# Igdcc4, Immunoglobulin superfamily DCC subclass member 4 in Mus musculus [Q9EQS9]

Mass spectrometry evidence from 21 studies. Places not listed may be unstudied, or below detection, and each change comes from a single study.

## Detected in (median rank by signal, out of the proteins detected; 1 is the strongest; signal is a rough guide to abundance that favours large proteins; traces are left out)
• blood plasma	rank 740 of 2400 (1 study)
• cerebrospinal fluid	rank 750 of 1900 (2 studies, 230 to 1300)
• dorsal root ganglion	rank 2100 of 8800 (2 studies, 2000 to 2200)
• blood myeloid cells	rank 3300 of 6000 (1 study)
• muscle stem cells	rank 3800 of 6900 (1 study)
• cortex	rank 3800 of 6700 (1 study)
• hippocampal neurons	rank 4300 of 7300 (2 studies, 3800 to 4800)
• hippocampus	rank 4200 of 6800 (3 studies, 3500 to 4700)
• brain	rank 5200 of 9700 (2 studies, 4300 to 6000)
• ovary	rank 4700 of 7900 (1 study)
• cortical neurons	rank 4800 of 6900 (1 study)

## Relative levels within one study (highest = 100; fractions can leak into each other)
• dorsal root ganglion 100, dorsal spinal cord 7

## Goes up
• 32 °C vs 37 °C, both in 350 mOsm/l medium [quiescent primary lung fibroblasts from mice, grown to confluence in culture]: 1.6-fold (n=2)

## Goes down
• postnatal day 5 vs day 2 [oocytes isolated from mouse ovaries]: quantified only in P2 (n=6)

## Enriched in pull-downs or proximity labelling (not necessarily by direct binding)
• astrocyte TurboID pull-down vs tdTomato control pull-down, both PBS-injected [streptavidin pull-downs of biotinylated proteins from cortex of adult mice with astrocyte-specific AAV expression]: quantified only in TurboID PBS (n=3)
• astrocyte TurboID pull-down vs tdTomato control pull-down, both LPS-injected [streptavidin pull-downs of biotinylated proteins from cortex of adult mice with astrocyte-specific AAV expression]: quantified only in TurboID LPS (n=3)
• anti-IgLON5 antibody-induced IgLON5 cluster proximity labeling vs control IgG labeling [primary hippocampal neurons from wild-type neonatal mice cultured to DIV12, biotinylated by antibody-guided proximity labeling]: 2.8-fold (n=4)
• VCAM1 co-IP vs control IgG co-IP [anti-VCAM1 and control IgG co-immunoprecipitations from hippocampal synaptosomes of mice]: quantified only in VCAM1 IP (n=4)

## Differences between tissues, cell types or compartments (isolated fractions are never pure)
• dorsal spinal cord vs dorsal root ganglia [Mus musculus]: 14-fold lower (n=6)

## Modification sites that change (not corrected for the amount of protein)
• S1238 phosphorylation (Q9EQS9): etoposide (0.5 µM, 4 h) vs untreated [mouse embryonic stem cells grown in SILAC medium]: 1.7-fold higher (n=2)